Mytilus galloprovincialis Uncharacterized protein (MGAL_10B069529)

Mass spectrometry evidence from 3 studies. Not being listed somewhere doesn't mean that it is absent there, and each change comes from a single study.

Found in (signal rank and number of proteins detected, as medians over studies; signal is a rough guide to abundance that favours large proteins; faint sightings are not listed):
hemocytes	rank 360 of 1100 (1 study)
gill	rank 1300 of 3600 (1 study)
oocytes	rank 1300 of 2700 (1 study)